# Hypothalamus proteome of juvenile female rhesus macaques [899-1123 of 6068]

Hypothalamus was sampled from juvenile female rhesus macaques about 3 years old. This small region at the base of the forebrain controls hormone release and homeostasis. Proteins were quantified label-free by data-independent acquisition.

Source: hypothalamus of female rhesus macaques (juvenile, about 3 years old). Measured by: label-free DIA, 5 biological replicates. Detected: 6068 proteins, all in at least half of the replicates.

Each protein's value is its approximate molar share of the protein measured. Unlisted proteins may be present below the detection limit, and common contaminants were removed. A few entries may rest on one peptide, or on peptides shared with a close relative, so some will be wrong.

| gene or accession | name | share (ppm) |
| --- | --- | --- |
| MYLK2 | Myosin light chain kinase 2, skeletal/cardiac muscle | 92 |
| F7B261 |  | 92 |
| ERMN | Ermin | 92 |
| EGK_18824 | Glutathione reductase | 92 |
| GSTA4 | glutathione transferase | 92 |
| Q4FZ96 | Reticulon | 92 |
| A0A1D5Q4L3 |  | 91 |
| VAPB | VAMP associated protein B and C | 91 |
| NECAB2 | N-terminal EF-hand calcium-binding protein 2 | 91 |
| ALDH1A1 | aldehyde dehydrogenase (NAD(+)) | 91 |
| C1QBP | Complement component 1 Q subcomponent-binding protein, mitochondrial | 90 |
| SZT2 | SZT2 subunit of KICSTOR complex | 90 |
| SNX3 | Sorting nexin-3 | 90 |
| H9FRU4 |  | 90 |
| PAM | Peptidyl-glycine alpha-amidating monooxygenase isoform a preproprotein | 90 |
| PTGDS | Prostaglandin-H2 D-isomerase | 90 |
| ATP2B1 | Calcium-transporting ATPase | 89 |
| LRPPRC | Leucine-rich PPR motif-containing protein, mitochondrial | 89 |
| GPHN | Gephyrin | 89 |
| ANLN | Anillin | 89 |
| A0A1D5Q5N4 |  | 89 |
| A0A1D5QL29 |  | 89 |
| AHSA1 | Activator of 90 kDa heat shock protein ATPase homolog 1 | 89 |
| A0A1D5R456 |  | 88 |
| FKBP4 | peptidylprolyl isomerase | 88 |
| A0A1D5R070 |  | 88 |
| ACOX3 | Acyl-coenzyme A oxidase | 87 |
| H2AZ1 | Histone H2A | 87 |
| PMP2 | Myelin P2 protein | 87 |
| CNTNAP1 | Contactin associated protein 1 | 87 |
| EGK_14701 | RNA helicase | 87 |
| F6QQP0 | Ig-like domain-containing protein | 87 |
| NDUFB3 | NADH dehydrogenase [ubiquinone] 1 beta subcomplex subunit 3 | 87 |
| FARSB | Phenylalanine--tRNA ligase beta subunit | 87 |
| GCN1 | 60S acidic ribosomal protein P0 | 87 |
| EGK_03108 | NADH dehydrogenase [ubiquinone] 1 alpha subcomplex subunit 6 | 87 |
| A0A1D5RAI3 |  | 86 |
| AK3 | Adenylate kinase 3 | 86 |
| PALS2 | MAGUK p55 subfamily member 6 | 86 |
| SLC2A3 | Solute carrier family 2, facilitated glucose transporter member 3 | 86 |
| RAB4A | Ras-related protein Rab-4 | 85 |
| P4HB | Protein disulfide-isomerase | 85 |
| A0A1D5QPV3 |  | 85 |
| NDRG1 | N-myc downstream regulated 1 | 85 |
| TFG | Protein TFG isoform 1 | 85 |
| EGK_02112 | Guanine nucleotide-binding protein subunit gamma | 85 |
| EIF5A | Eukaryotic translation initiation factor 5A | 85 |
| IGSF1 | Immunoglobulin superfamily member 1 | 85 |
| ALDH1B1 | aldehyde dehydrogenase (NAD(+)) | 85 |
| HSDL1 | Inactive hydroxysteroid dehydrogenase-like protein 1 | 85 |
| LGALSL | Galectin | 84 |
| F7EVM9 |  | 84 |
| NAP1L4 | Nucleosome assembly protein 1 like 4 | 84 |
| F6SI61 |  | 84 |
| LTA4H | Leukotriene A(4) hydrolase | 84 |
| LLGL1 | Lethal(2) giant larvae protein homolog 1 | 84 |
| PRXL2A | Peroxiredoxin-like 2A | 83 |
| PSMA4 | Proteasome subunit alpha type | 83 |
| SGIP1 | SH3-containing GRB2-like protein 3-interacting protein 1 | 83 |
| MOV10 | RNA helicase | 83 |
| HNRNPA1 | Heteroous nuclear ribonucleoprotein A1 | 83 |
| RAB3B | Ras-related protein Rab-3 | 83 |
| RPS13 | Small ribosomal subunit protein uS15 | 83 |
| F7HHF9 | 26S proteasome regulatory subunit 4 | 83 |
| A0A1D5QGI9 |  | 83 |
| NUDT3 | diphosphoinositol-polyphosphate diphosphatase | 82 |
| LOC706634 | glutathione transferase | 82 |
| BCAP31 | B-cell receptor-associated protein | 82 |
| IARS2 | Isoleucine--tRNA ligase, mitochondrial | 82 |
| LRRC47 | Leucine-rich repeat-containing protein 47 | 82 |
| A0A1D5QQZ2 |  | 82 |
| DNAJA1 | DnaJ homolog subfamily A member 1 | 82 |
| LIN7A | Protein lin-7 homolog | 82 |
| A0A1D5QRL3 |  | 82 |
| A0A1D5QB83 |  | 81 |
| A0A1D5Q5K4 |  | 81 |
| EGK_20887 | Lysosome-associated membrane glycoprotein 2 | 81 |
| DDAH2 | DDAH family member 2, ADMA-independent | 81 |
| A0A1D5QWN7 |  | 80 |
| ENSA | Alpha-endosulfine | 80 |
| GLRX5 | Glutaredoxin-related protein 5, mitochondrial | 80 |
| A0A1D5QDQ9 |  | 79 |
| SFXN5 | Sidoreflexin | 79 |
| MACROH2A1 | MacroH2A.1 histone | 79 |
| VPS29 | Vacuolar protein sorting-associated protein 29 | 79 |
| PTPN11 | Tyrosine-protein phosphatase non-receptor type | 79 |
| KCTD12 | BTB/POZ domain-containing protein KCTD12 | 79 |
| A0A1D5QJG0 |  | 79 |
| PCYOX1 | Prenylcysteine oxidase 1 | 78 |
| F7BSH9 |  | 78 |
| ANXA7 | Annexin | 78 |
| DUSP3 | Dual specificity protein phosphatase | 78 |
| RAP1GAP | RAP1 GTPase activating protein | 78 |
| PIP4K2A | Phosphatidylinositol 5-phosphate 4-kinase type-2 alpha | 78 |
| ARL8A | ADP-ribosylation factor-like protein 8A | 78 |
| EGK_04259 | Cytochrome c oxidase subunit | 78 |
| BLVRB | Flavin reductase (NADPH) | 78 |
| A0A1D5QW22 |  | 78 |
| DYNC1I1 | Cytoplasmic dynein 1 intermediate chain 1 | 78 |
| DHX9 | ATP-dependent RNA helicase A | 77 |
| RPN1 | Dolichyl-diphosphooligosaccharide--protein glycosyltransferase subunit 1 | 77 |
| ME2 | Malic enzyme | 77 |
| EGK_15643 | Phosphopentomutase | 77 |
| TXNDC17 | Thioredoxin domain-containing protein 17 | 77 |
| DDB1 | DNA damage-binding protein 1 | 77 |
| HEBP1 | Heme-binding protein 1 | 77 |
| ATP8A1 | Phospholipid-transporting ATPase | 77 |
| ND3 | NADH-ubiquinone oxidoreductase chain 3 | 77 |
| DAZAP1 | Cold-inducible RNA-binding protein | 77 |
| A0A1D5RL54 |  | 77 |
| LHPP | Phospholysine phosphohistidine inorganic pyrophosphate phosphatase | 76 |
| A0A1D5Q284 |  | 76 |
| YJEFN3 | NADH dehydrogenase [ubiquinone] 1 alpha subcomplex subunit 13 | 76 |
| ABLIM1 | Actin binding LIM protein 1 | 76 |
| F6W4Z5 |  | 76 |
| SAR1B | small monomeric GTPase | 76 |
| HDGFL2 | Hepatoma-derived growth factor-related protein 2 | 76 |
| AK2 | Adenylate kinase 2, mitochondrial | 76 |
| A0A1D5Q150 |  | 75 |
| AGL | Glycogen debranching enzyme | 75 |
| RAB6B | Ras-related protein Rab-6B | 75 |
| ASRGL1 | Isoaspartyl peptidase/L-asparaginase | 75 |
| KIF21A | Kinesin-like protein KIF21A | 75 |
| PSMA7 | Proteasome subunit alpha type | 75 |
| RAB32 | Ras-related protein Rab | 75 |
| ACADVL | Very long-chain specific acyl-CoA dehydrogenase, mitochondrial | 75 |
| CADPS | Calcium dependent secretion activator | 75 |
| CORO1B | Coronin | 75 |
| DDX3X | RNA helicase | 75 |
| MYH10 | Myosin-10 | 74 |
| CYB5B | Cytochrome b5 type B | 74 |
| MPST | Sulfurtransferase | 74 |
| DLG4 | Disks large homolog 4 | 74 |
| ACO1 | Cytoplasmic aconitate hydratase | 74 |
| A0A1D5R044 |  | 74 |
| NONO | Non-POU domain-containing octamer-binding protein | 74 |
| NDUFA11 | NADH dehydrogenase [ubiquinone] 1 alpha subcomplex subunit 11 | 74 |
| ARRB1 | Beta-arrestin-1 | 74 |
| G7MS41 |  | 74 |
| ELOC | Elongin-C | 74 |
| PEPD | Xaa-Pro dipeptidase | 74 |
| IAH1 | Isoamyl acetate-hydrolyzing esterase 1 homolog | 73 |
| ATP6AP1 | ATPase H+ transporting accessory protein 1 | 72 |
| HBA | Hemoglobin subunit alpha | 72 |
| F7EU16 |  | 72 |
| GNAZ | Guanine nucleotide-binding protein G(z) subunit alpha | 72 |
| NUDC | Nuclear migration protein nudC | 72 |
| CAMK2G | calcium/calmodulin-dependent protein kinase | 72 |
| RPL29 | 60S ribosomal protein L29 | 72 |
| TRIM72 | RNA-binding protein FUS | 72 |
| GNAI3 | G protein subunit alpha i3 | 72 |
| TUBA8 | Tubulin alpha chain | 72 |
| RABGGTA | Geranylgeranyl transferase type-2 subunit alpha | 72 |
| A0A1D5QBF8 |  | 72 |
| F7HKB4 |  | 71 |
| CLIC4 | Chloride intracellular channel protein | 71 |
| SARS1 | Serine--tRNA ligase, cytoplasmic | 71 |
| PNPO | Pyridoxine-5'-phosphate oxidase | 71 |
| SLC25A1 | Tricarboxylate transport protein, mitochondrial | 71 |
| RANBP1 | Ran-specific GTPase-activating protein | 70 |
| RPS16 | Small ribosomal subunit protein uS9 | 70 |
| A0A1D5QF29 |  | 70 |
| SERAC1 | Protein SERAC1 | 70 |
| NIT2 | Omega-amidase NIT2 | 70 |
| PPP2R2A | Serine/threonine-protein phosphatase 2A 55 kDa regulatory subunit B | 70 |
| KLC2 | Kinesin light chain | 69 |
| A0A1D5RB34 |  | 69 |
| ENPP6 | Glycerophosphocholine cholinephosphodiesterase ENPP6 | 69 |
| KIAA1045 | PHD finger protein 24 | 69 |
| TOLLIP | Toll-interacting protein | 69 |
| ASPA | Aspartoacylase | 69 |
| ELAVL4 | ELAV-like protein | 69 |
| ME1 | Malic enzyme | 69 |
| F6RSH7 |  | 69 |
| I2CYV6 |  | 69 |
| PSMB2 | Proteasome subunit beta | 69 |
| SPINLW1 | Eppin | 68 |
| EGK_02585 | Signal-regulatory protein beta-1 | 68 |
| F6SCE9 |  | 68 |
| EGK_20384 | Peptidyl-prolyl cis-trans isomerase D | 68 |
| CRK | Adapter molecule crk isoform b | 68 |
| PLCB1 | 1-phosphatidylinositol 4,5-bisphosphate phosphodiesterase | 68 |
| ACBD7 | Acyl-CoA-binding domain-containing protein 7 | 68 |
| LETM1 | Mitochondrial proton/calcium exchanger protein | 68 |
| OGDHL | 2-oxoglutarate dehydrogenase-like, mitochondrial | 68 |
| DCX | Doublecortin | 68 |
| PSMA3 | Proteasome subunit alpha type | 68 |
| RPL7 | Large ribosomal subunit protein uL30 | 68 |
| RAP2A | Ras-related protein Rap-2 | 68 |
| A0A1D5Q209 |  | 68 |
| KTI12 | Protein KTI12 homolog | 68 |
| ABI2 | Abl interactor 2 | 68 |
| HIBADH | 3-hydroxyisobutyrate dehydrogenase | 68 |
| PPA2 | Inorganic pyrophosphatase | 67 |
| EGK_04412 | Kinesin motor domain-containing protein | 67 |
| DNAJB2 | DnaJ heat shock protein family (Hsp40) member B2 | 67 |
| NCL | Nucleolin | 67 |
| AP3B2 | AP-3 complex subunit beta | 67 |
| PROSC | Pyridoxal phosphate homeostasis protein | 67 |
| F6QDA6 |  | 67 |
| BSCL2 | Seipin | 67 |
| NDUFB7 | NADH dehydrogenase [ubiquinone] 1 beta subcomplex subunit 7 | 67 |
| PPP1CB | Serine/threonine-protein phosphatase | 67 |
| F7G7H4 |  | 67 |
| PFDN2 | Prefoldin subunit 2 | 67 |
| NACA | Nascent polypeptide associated complex subunit alpha | 67 |
| A0A1D5Q4L1 |  | 67 |
| HSDL2 | Hydroxysteroid dehydrogenase-like protein 2 | 67 |
| A0A1D5QJB5 |  | 67 |
| F6SEH5 |  | 66 |
| WARS1 | Solute carrier family 25 member 47 | 66 |
| SRCIN1 | SRC kinase signaling inhibitor 1 | 66 |
| CASKIN1 | Caskin-1 | 66 |
| PREP | Prolyl endopeptidase | 66 |
| A0A1D5QS78 |  | 66 |
| HGS | Hepatocyte growth factor-regulated tyrosine kinase substrate | 66 |
| EGK_07387 | Tenascin | 66 |
| A0A1D5QMG1 |  | 66 |
| TFAM | Transcription factor A, mitochondrial | 66 |
| CSE1L | Exportin-2 | 66 |
| A0A1D5R6T2 |  | 66 |
| F7C7H6 |  | 66 |
| CARHSP1 | Calcium-regulated heat-stable protein 1 | 66 |
| A0A1D5R9F9 |  | 65 |
| ARPC5 | Actin-related protein 2/3 complex subunit 5 | 65 |